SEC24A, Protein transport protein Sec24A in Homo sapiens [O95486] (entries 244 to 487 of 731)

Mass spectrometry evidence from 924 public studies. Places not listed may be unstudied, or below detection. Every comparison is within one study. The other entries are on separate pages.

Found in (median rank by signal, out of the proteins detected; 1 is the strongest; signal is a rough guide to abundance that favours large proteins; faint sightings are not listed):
C3A cells | #1700 of 3400 (1 study)
SGBS preadipocytes | #1500 of 2600 (1 study)
liver sinusoidal endothelial cells | #2400 of 6800 (1 study)
esophagus | #2300 of 5900 (2 studies, 1700 to 2800)
JSQ-3 cells | #1700 of 3300 (1 study)
HEK293 cells | #2500 of 6900 (35 studies, middle half 2000 to 2800)
pancreatic cancer cells | #2500 of 7000 (2 studies, 760 to 4200)
A549 cells (Homo sapiens with Severe acute respiratory syndrome coronavirus 2) | #2000 of 4500 (3 studies, 1400 to 3400)
coronary artery smooth muscle cells | #1800 of 3600 (2 studies, 1300 to 2300)
MO3.13 cells | #1700 of 3200 (1 study)
KURAMOCHI cells | #2100 of 5100 (1 study)
UMRC-2 cells | #1500 of 2400 (1 study)
SCC61 cells | #1700 of 3300 (1 study)
neural stem cells | #2700 of 8400 (2 studies, 2400 to 3100)
LS1034 cells | #2700 of 7900 (1 study)
T47D cells | #2200 of 5200 (6 studies, 1600 to 2500)
SK-BR-3 cells | #2200 of 5600 (1 study)
Mono-Mac-6 cells | #2300 of 6000 (1 study)
NCI-H660 cells | #2900 of 9500 (1 study)
liver metastasis | #2500 of 7000 (1 study)
A2780 cells | #2600 of 7600 (2 studies, 2100 to 3200)
embryonic stem cells | #2600 of 7200 (5 studies, 1700 to 3300)
Ewing sarcoma xenograft tumors (Homo sapiens with Mus musculus) | #2300 of 5600 (1 study)
lung | #2300 of 5800 (5 studies, 1600 to 3500)
NCI-H838 cells | #1700 of 3100 (1 study)
ARPE-19 cells | #2500 of 6600 (2 studies, 2300 to 2700)
OVSAHO cells | #2100 of 5000 (1 study)
HCT-15 cells | #2200 of 5400 (1 study)
kidney | #2200 of 5200 (2 studies, 1700 to 2700)
SiHa cells (Homo sapiens with Human papillomavirus type 16) | #1900 of 3900 (1 study)
metastatic pancreatic ductal adenocarcinoma tumor | #2600 of 7000 (1 study)
D283 Med cells | #3000 of 9600 (1 study)
Panc-1 cells | #2500 of 6600 (5 studies, 1700 to 3700)
hESC-derived organoids | #2600 of 7200 (1 study)
HT-1080 cells | #2800 of 8200 (3 studies, 2800 to 3000)
cervical squamous cell carcinoma cells | #2400 of 6300 (1 study)
UT-7 cells | #2400 of 5900 (1 study)
DLD-1 cells | #1900 of 3800 (9 studies, middle half 1800 to 2200)
breast tumor | #2100 of 4500 (4 studies, 1800 to 2400)
RT-112 cells | #1600 of 2600 (1 study)
HEK293T cells | #2400 of 5800 (31 studies, middle half 2100 to 3200)
kidney tubules | #2200 of 5000 (1 study)
SeAx cells | #1800 of 3500 (1 study)
neuroepithelial stem cells | #1800 of 3200 (1 study)
Hep3B2.1-7 cells | #2500 of 6600 (1 study)
tonsil | #2200 of 5000 (1 study)
colon mucosa | #2000 of 4200 (3 studies, 1400 to 2600)
diffuse intrinsic pontine glioma cells | #1800 of 3300 (1 study)
lymphoma cell lines | #3000 of 9100 (1 study)
K562 cells | #2500 of 6100 (21 studies, middle half 2100 to 3000)
iPSC-derived cortical neurons | #2300 of 5500 (2 studies, 2200 to 2500)
COR-L24 cells | #2900 of 8500 (1 study)
HPAC cells | #2500 of 6100 (1 study)
NCI-H1650 cells | #1800 of 3300 (1 study)
ovarian tumor | #2700 of 7300 (3 studies, 2300 to 3100)
MCF-7 cells | #2400 of 5600 (24 studies, middle half 2000 to 2500)
iPSC-derived myoblasts | #2400 of 5700 (1 study)
SK-MEL-239 cells | #2200 of 4700 (1 study)
mature monocyte-derived dendritic cells | #2000 of 3800 (1 study)
colorectal tumor | #2300 of 5100 (4 studies, 1700 to 2600)
JeKo-1 cells | #2400 of 5500 (1 study)
THP-1 cells | #2500 of 6000 (11 studies, middle half 2200 to 3400)
MDA-MB-231 cells | #2300 of 5000 (28 studies, middle half 2000 to 2800)
HUVEC-CS cells | #2500 of 5900 (1 study)
LX-2 cells | #2700 of 7300 (2 studies, 2500 to 3000)
mature monocyte-derived dendritic cells (Homo sapiens with human herpesvirus 2) | #2000 of 3800 (1 study)
iPSC-derived cardiac cells | #2600 of 6800 (1 study)
myotubes | #1900 of 3500 (2 studies, 1400 to 2400)
HepaRG cells | #1500 of 2200 (1 study)
coronary artery endothelial cells | #2200 of 4800 (2 studies, 2000 to 2400)
VL-17A cells | #2500 of 6100 (1 study)
foreskin fibroblasts | #1800 of 3000 (3 studies, 1700 to 4300)
H4 neuroglioma cells | #1900 of 3500 (1 study)
PC-3 cells | #2500 of 5800 (10 studies, middle half 2200 to 2800)
HCT116 cells | #2400 of 5800 (27 studies, middle half 2200 to 2700)
bladder cancer cell lines | #2200 of 4900 (1 study)
ChiPS4 cells | #2000 of 3900 (1 study)
ML-2 cells | #2500 of 5800 (1 study)
cerebral organoids | #2500 of 6100 (7 studies, 1400 to 3600)
H4 cells | #2300 of 5100 (1 study)
BT-20 cells | #2500 of 6000 (2 studies, 2100 to 2900)
ACH-3P cells | #1700 of 2600 (1 study)
T cells | #2300 of 5100 (3 studies, 1000 to 2400)
WPMY-1 cells | #1800 of 3100 (1 study)
ileum | #1900 of 3500 (1 study)
embryoid bodies | #2300 of 4700 (1 study)
Kasumi-1 cells | #2200 of 4500 (2 studies, 1300 to 3100)
LS174T cells | #2300 of 4700 (2 studies, 1800 to 2700)
Caki-1 cells | #1700 of 2800 (2 studies, 1200 to 2300)
SH-SY5Y cells | #2800 of 7500 (11 studies, middle half 2700 to 3600)
SK-MEL-2 cells | #2700 of 6600 (1 study)
melanoma | #2800 of 7400 (2 studies, 2100 to 3600)
choroid plexus organoids | #2600 of 6300 (1 study)
THP-1 cells (Homo sapiens with Semliki Forest virus) | #2300 of 4900 (1 study)
HLE-B3 cells | #2200 of 4600 (1 study)
glioblastoma stem cells | #1900 of 3400 (1 study)
MKN45 cells | #1600 of 2400 (1 study)
placental villi (Homo sapiens with Zika virus) | #1900 of 3200 (1 study)
hTERT-BJ-5ta fibroblasts | #1600 of 2300 (1 study)
NCI-H1975 cells | #2500 of 5500 (2 studies, 1800 to 3200)
ECRF24 cells | #1900 of 3300 (1 study)
synovial membrane | #2800 of 7000 (1 study)
SIG-M5 cells | #2500 of 5800 (1 study)
A549 cells | #2800 of 6900 (21 studies, middle half 2500 to 3400)
monocytes (Homo sapiens with Zika virus) | #1800 of 2800 (1 study)
A1847 cells | #2200 of 4400 (1 study)
AC16 cells | #2700 of 6500 (2 studies, 2500 to 2900)
mature monocyte-derived dendritic cells (Homo sapiens with human herpesvirus 1) | #2100 of 3800 (1 study)
VCaP cells | #2700 of 6300 (2 studies, 2200 to 3100)
monocyte-derived mature dendritic cells (Homo sapiens with Human alphaherpesvirus 1) | #2100 of 3900 (1 study)
colorectal adenoma | #2400 of 5200 (2 studies, 2000 to 2800)
MKL-1 cells (Homo sapiens with Merkel cell polyomavirus) | #2100 of 3900 (1 study)
monocyte-derived mature dendritic cells (Homo sapiens with Human alphaherpesvirus 2) | #2100 of 3900 (1 study)
lung adenocarcinoma cells | #2800 of 7100 (2 studies, 2400 to 3300)
MIA PaCa-2 cells | #2600 of 6100 (8 studies, middle half 1800 to 2800)
A375R cells | #2500 of 5600 (1 study)
Ramos cells | #2500 of 5500 (4 studies, 2400 to 3800)
MOLM-13 cells | #2900 of 7600 (2 studies, 2800 to 3100)
T-REx-293 cells | #2900 of 7100 (2 studies, 2400 to 3300)
bronchial epithelial cells (Homo sapiens with Severe acute respiratory syndrome-related coronavirus) | #2500 of 5400 (1 study)
placental villi | #1900 of 3200 (1 study)
UM-UC-3 cells | #2200 of 4100 (2 studies, 1800 to 2600)
LUHMES cells | #2300 of 4700 (2 studies, 1900 to 2800)
AC16 cells (Homo sapiens with Severe acute respiratory syndrome coronavirus 2) | #2300 of 4400 (1 study)
TT cells | #3100 of 8100 (1 study)
iPSC-derived microglia | #2800 of 6700 (2 studies, 2300 to 3300)
adipocytes | #2100 of 3700 (2 studies, 1900 to 2300)
gastric cancer cell lines | #3000 of 7500 (1 study)
A549 cells (Homo sapiens with Influenza A virus) | #2900 of 7100 (4 studies, 2200 to 3400)
KM12 cells | #2600 of 5500 (2 studies, 2100 to 3000)
iPS cells | #2100 of 3800 (4 studies, 1500 to 3100)
EOL-1 cells | #2600 of 5900 (1 study)
ovarian carcinoma | #2300 of 4400 (1 study)
glioma stem cells | #2900 of 7000 (3 studies, 1900 to 3300)
Caki-2 cells | #2000 of 3300 (1 study)
bronchial epithelial cells (Homo sapiens with Severe acute respiratory syndrome coronavirus 2) | #2500 of 5400 (1 study)
HEK293 Flp-In cells | #3200 of 8400 (1 study)
NB1 cells | #3200 of 8300 (2 studies, 2500 to 3900)
BT-549 cells | #2700 of 5900 (4 studies, 2100 to 3300)
RD cells | #3100 of 7700 (2 studies, 2700 to 3400)
monocytes | #1900 of 2800 (1 study)
carotid atherosclerotic plaque | #2300 of 4400 (1 study)
OCI-AML2 cells | #2500 of 5200 (2 studies, 2400 to 2700)
SKM-1 cells | #2700 of 6000 (1 study)
head and neck squamous cell carcinoma tumor | #3400 of 9200 (1 study)
thyroid gland | #2300 of 4100 (2 studies, 2100 to 2500)
H226 cells | #2000 of 3100 (1 study)
meibomian gland carcinoma cells | #2200 of 3800 (1 study)
CaOV3 cells | #2500 of 5000 (1 study)
SK-N-BE(2) cells (Homo sapiens with Human alphaherpesvirus 3) | #2700 of 5600 (1 study)
differentiated neurons | #2000 of 3200 (1 study)
Jurkat cells | #3000 of 7100 (10 studies, middle half 2200 to 3300)
AGS cells | #2600 of 5300 (3 studies, 1900 to 2600)
monocyte-derived mature dendritic cells | #2200 of 3900 (1 study)
hematopoietic stem cells | #2100 of 3500 (1 study)
iPSC-derived astrocytes | #3000 of 6800 (4 studies, 2200 to 3600)
IMR-90 cells | #3100 of 7500 (1 study)
HCC1937 cells | #2300 of 4100 (1 study)
IGROV1 cells | #2600 of 5200 (1 study)
vertebra bone marrow | #2700 of 5400 (1 study)
HT-29 cells | #3300 of 8300 (4 studies, 2200 to 3700)
iPSC-derived cardiomyocyte differentiation culture | #2400 of 4400 (1 study)
midbrain organoids | #2900 of 6300 (1 study)
HEL cells | #2700 of 5500 (1 study)
PL-21 cells | #2800 of 5700 (1 study)
mammary xenograft tumor (Homo sapiens with Mus musculus) | #3300 of 8100 (1 study)
AMO-1 cells | #2600 of 5300 (1 study)
OCI-AML5 cells | #2800 of 5900 (1 study)
SW480 cells | #3000 of 6900 (7 studies, 2500 to 3600)
activated CD4+ T cells | #2100 of 3400 (1 study)
N/TERT keratinocytes | #2500 of 4700 (1 study)
22Rv1 cells | #2600 of 5200 (7 studies, 1900 to 3200)
HPNE cells | #2600 of 4900 (1 study)
astrocytes | #2700 of 5600 (1 study)
SK-MEL-147 cells | #3300 of 8000 (1 study)
KARPAS-45 cells | #2100 of 3400 (1 study)
prostate cancer cells | #3400 of 8400 (2 studies, 2800 to 3900)
KMS-34 cells | #2500 of 4700 (1 study)
CD8+ T cells | #2000 of 2900 (1 study)
HaCaT cells | #3400 of 8400 (3 studies, 3000 to 3700)
brain organoids (Homo sapiens with Oropouche virus) | #2700 of 5200 (1 study)
adipose-derived stem cells | #2100 of 3100 (1 study)
OKF6/TERT1 cells | #2400 of 4100 (1 study)
2-cell embryo | #2900 of 6100 (1 study)
KGN cells | #2500 of 4600 (2 studies, 2100 to 3000)
testis | #2800 of 5700 (1 study)
SW620 cells | #3000 of 6700 (4 studies, 2200 to 4000)
U2OS cells | #3000 of 6600 (12 studies, middle half 2800 to 3700)
HBEC3-KT cells | #2500 of 4600 (1 study)
MCF7-TR cells | #2100 of 3100 (1 study)
OE33 cells | #2500 of 4600 (2 studies, 2500 to 2600)
NCI-H2030 cells | #2800 of 5600 (2 studies, 2500 to 3100)
differentiated neural progenitor cells | #2900 of 5900 (1 study)
pancreatic stroma | #2700 of 5300 (1 study)
trophoblast stem cells | #2700 of 5200 (2 studies, 2400 to 3000)
hepatic stellate cells | #3000 of 6400 (1 study)
neural progenitor cells | #3200 of 7300 (3 studies, 3100 to 4100)
osteosarcoma cells | #3200 of 7100 (1 study)
parietal cortex | #2300 of 3700 (1 study)
SCaBER cells | #2800 of 5400 (1 study)
breast | #3100 of 6600 (2 studies, 2300 to 3900)
HL-60 cells | #2800 of 5400 (3 studies, 2600 to 3300)
iPSC-derived midbrain dopaminergic neurons | #3100 of 6800 (2 studies, 2800 to 3400)
craniopharyngioma | #2700 of 5300 (1 study)
SQ20B cells | #2200 of 3200 (1 study)
astrocytes (Homo sapiens with Severe acute respiratory syndrome coronavirus 2) | #2800 of 5600 (1 study)
A549-ACE2 cells (Homo sapiens with Severe acute respiratory syndrome-related coronavirus) | #2900 of 5700 (1 study)
SKOV3-IP1 cells | #3000 of 6300 (1 study)
oral squamous cell carcinoma | #2600 of 4600 (1 study)
SW48 cells | #2200 of 3400 (1 study)
bile duct | #2600 of 4600 (1 study)
lung microvascular endothelial cells | #2600 of 4600 (1 study)
pluripotent stem cells | #2900 of 5600 (1 study)
MFM223 and MDA-MB-231 cells | #3200 of 6900 (1 study)
RS4;11 cells | #2900 of 5800 (1 study)
pluripotent stem cell-derived neurons | #2500 of 4100 (1 study)
A549-ACE2 cells (Homo sapiens with Severe acute respiratory syndrome coronavirus 2) | #2900 of 5700 (3 studies, 2800 to 3000)
Huh7 xenograft tumor (Homo sapiens with Mus musculus) | #2600 of 4400 (1 study)
brain | #2700 of 5100 (3 studies, 2600 to 3600)
germinal vesicle oocytes | #3000 of 6000 (1 study)
H460 cells | #3100 of 6500 (1 study)
bronchial epithelial cells | #2600 of 4600 (2 studies, 2500 to 2800)
MV4-11 cells | #3300 of 7000 (4 studies, 3000 to 3400)
PLB-985 cells | #3000 of 5900 (1 study)
GSC456 glioblastoma stem cells | #3300 of 7000 (1 study)
skin-derived mast cells | #2500 of 4100 (1 study)
bone marrow mesenchymal progenitor cells | #2300 of 3500 (1 study)
OMM2.5 cells | #2300 of 3400 (1 study)
blood neutrophils | #2600 of 4300 (3 studies, 1700 to 3000)
neutrophils | #2800 of 5000 (1 study)
HEL92.1.7 cells | #3000 of 5800 (1 study)
A431/CCKBR cells | #2400 of 3500 (1 study)
451Lu cells | #2500 of 4000 (1 study)
ME-1 cells | #3000 of 5800 (1 study)
peripheral blood mononuclear cells | #3100 of 6100 (4 studies, 2800 to 3400)
HMEC-1 cells | #2300 of 3300 (1 study)
A431 cells | #3500 of 7900 (3 studies, 2800 to 4300)
EGI-1 cells | #3000 of 5800 (1 study)
MOLT-4 cells | #3000 of 5600 (2 studies, 2700 to 3300)
ES-2 cells | #2800 of 4800 (1 study)
SK-HEP-1 cells | #2400 of 3600 (1 study)
astrocytes (Homo sapiens with Human immunodeficiency virus 1 with Severe acute respiratory syndrome coronavirus 2) | #3000 of 5600 (1 study)
NALM-6 cells | #3600 of 8100 (1 study)
OVCAR-3 cells | #3700 of 8700 (2 studies, 3300 to 4200)